Protein abundance in human EW-24 Ewing sarcoma cells carrying an uninduced EWSR1-FLI1 shRNA (1 to 325 of 4886)

EW-24 is a Ewing sarcoma cell line that carries the EWSR1-FLI1 fusion oncogene. The fusion is a chimeric transcription factor that reprograms gene expression through GGAA microsatellite enhancers. These cells hold a doxycycline-inducible shRNA against the fusion, and this material was grown without doxycycline, so the fusion stays active.

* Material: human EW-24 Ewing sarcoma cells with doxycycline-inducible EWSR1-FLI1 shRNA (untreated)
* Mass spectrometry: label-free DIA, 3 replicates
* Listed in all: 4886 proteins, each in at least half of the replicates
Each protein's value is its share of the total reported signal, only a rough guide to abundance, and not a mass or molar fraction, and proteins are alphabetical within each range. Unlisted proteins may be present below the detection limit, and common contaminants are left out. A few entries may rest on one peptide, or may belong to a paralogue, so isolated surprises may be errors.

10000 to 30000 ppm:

* ACTBL2
* ENO1
* FN1
* GAPDH
* HSPA8
* PKM

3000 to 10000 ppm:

* ABCF1
* ALDOA
* ATP5F1A
* ATP5F1B
* CALR
* CAPN1
* CLTC
* DHX9
* DPYSL2
* DYNC1H1
* EEF2
* FASN
* FLNA
* H4C1
* HNRNPA2B1
* HNRNPK
* HNRNPU
* HSP90AA1
* HSP90AB1
* HSP90B1
* HSPA5
* HSPD1
* LDHA
* LDHB
* NCL
* NPM1
* PDIA3
* PRKDC
* RAN
* TRAP1
* TUBB
* UBA1
* VCP
* VIM
* YBX1

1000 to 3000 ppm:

* AARS1
* ACLY
* ACTN4
* AHCY
* ANXA1
* ANXA2
* ANXA5
* ANXA6
* AP2A1
* ATIC
* CAD
* CAND1
* CANX
* CAP1
* CCAR2
* CCT2
* CCT3
* CCT4
* CCT5
* CCT7
* CCT8
* CD2BP2
* CFL1
* CKB
* COL1A1
* CS
* CSE1L
* DBN1
* DDX21
* DDX5
* DNAH8
* DPYSL5
* EEF1A2
* EEF1G
* EIF3A
* EIF3B
* EIF4A1
* EPB41L2
* EPRS1
* EXOC1
* EXOSC3
* FH
* FKBP4
* FSCN1
* GANAB
* GCN1
* GDI2
* GSTP1
* H1-5
* HNRNPC
* HNRNPD
* HNRNPL
* HNRNPM
* HNRNPR
* HSPA4
* HSPA4L
* HSPA9
* HSPH1
* HUWE1
* ILF2
* ILF3
* IPO5
* IQGAP1
* ITGA6
* KHSRP
* KPNB1
* LRPPRC
* MATR3
* MDH2
* MED14
* METAP2
* MINPP1
* MSN
* MYH9
* NAP1L1
* NARS1
* NASP
* NONO
* P4HB
* PA2G4
* PARP1
* PCBP1
* PCBP2
* PCNA
* PDIA4
* PDIA6
* PEBP1
* PFN1
* PGD
* PGK1
* PHGDH
* POTEI
* PPIA
* PRDX1
* PRDX6
* PRKCSH
* PRPF8
* PTBP1
* PTGES3
* QARS1
* RACK1
* RNF213
* RPL12
* RPL23
* RPL3
* RPL4
* RPL5
* RPL6
* RPL7
* RPL7A
* RPL9
* RPN1
* RPS2
* RPS3
* RPS3A
* RPS8
* RPSA
* RRBP1
* SCEL
* SERBP1
* SFPQ
* SHMT2
* SMC3
* SND1
* SNRNP200
* SPTAN1
* SPTBN1
* SRP68
* STIP1
* TCP1
* TKT
* TLN1
* TPI1
* TRIM28
* TUFM
* UAP1
* UBE2L3
* VCL
* XRCC5
* XRCC6
* YWHAB
* YWHAE
* YWHAZ

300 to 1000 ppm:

* ACOT7
* ALYREF
* ANP32E
* APEX1
* ARHGDIA
* ATP2A2
* CACYBP
* CAPZB
* CCT6A
* CKAP4
* CLIC1
* CLIC4
* COPA
* CSDE1
* CSRP1
* CTPS1
* CTSD
* DDOST
* DDX17
* DGAT1
* DHX15
* DNAJB1
* EEF1D
* EFTUD2
* EIF4G1
* EIF5A
* FLNB
* FLNC
* FNDC3A
* FUBP1
* FYN
* GARS1
* GART
* GLG1
* GMPS
* GPI
* GTF2I
* HDGF
* HNRNPA1
* HNRNPH1
* HSP90AB4P
* HYOU1
* IARS1
* IGF2BP1
* KPNA2
* LARS1
* LMAN1
* LMNB1
* LTA4H
* MAGEE1
* MAP4
* MAPRE1
* MARCKS
* MARCKSL1
* MAT2A
* MCM2
* MCM3
* MCM4
* MCM5
* MCM7
* MDH1
* MTHFD1
* MYH10
* NES
* NNT
* NSUN2
* NUDC
* PABPC1
* PAICS
* PFKP
* PGAM1
* PHB1
* PHB2
* PPA1
* PPIB
* PPP2R1A
* PRDX2
* PRDX3
* PSMA1
* PSMD2
* RARS1
* RBM46
* RNH1
* RPL11
* RPL13
* RPL14
* RPL15
* RPL18
* RPL22
* RPL23A
* RPL27
* RPL27A
* RPL8
* RPN2
* RPS13
* RPS14
* RPS15
* RPS15A
* RPS17
* RPS18
* RPS19
* RPS4X
* RPS5
* RPS6
* RPS7
* RPS9
* RTN4
* RUVBL1
* RUVBL2
* SERPINH1
* SF3B1
* SF3B3
* SLC12A2
* SNRPD2
* SRSF1
* SSB
* SSRP1
* SUPT16H
* SYNCRIP
* TARS1
* TBL3
* TFRC
* TMPO
* TNPO1
* TUBA1C
* TUBB2A
* TUBB3
* TUBB6
* TXNRD1
* U2AF2
* UBR4
* UCHL1
* USP14
* USP5
* VARS1
* VDAC1
* VDAC2
* XPO1
* YARS1
* YWHAG
* YWHAQ

Fibronectin ranks among the most abundant proteins, close to GAPDH and HSC70, which points to a strongly matrix-producing line. Heat shock proteins, glycolytic enzymes and RNA-binding hnRNPs make up most of the rest of the top.